# Drosophila melanogaster Alpha-N-acetylglucosaminidase (Naglu) [Q9VLL5]

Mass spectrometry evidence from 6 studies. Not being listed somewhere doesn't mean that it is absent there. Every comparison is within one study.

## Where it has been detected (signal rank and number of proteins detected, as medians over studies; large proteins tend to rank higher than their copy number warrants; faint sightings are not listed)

midgut [rank 1500 of 2400 (1 study)]
head [rank 3300 of 5800 (2 studies, 2900 to 3800)]
S2R+ cells [rank 2900 of 4300 (1 study)]

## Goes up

Drosophila S2R+ cells | Virilizer knockdown vs lacZ control knockdown | 1.7× (n=4)

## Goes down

dissected guts of adult male Drosophila melanogaster | P. entomophila infection (16 h) vs uninfected | 1.7× (n=5)
dissected guts of adult female Drosophila melanogaster | P. entomophila infection (16 h) vs uninfected | 2.3× (n=5)
whole third instar Drosophila melanogaster larvae | heterozygous dilp1 mutation vs mtDNA mutator alone | 1.6× (n=4)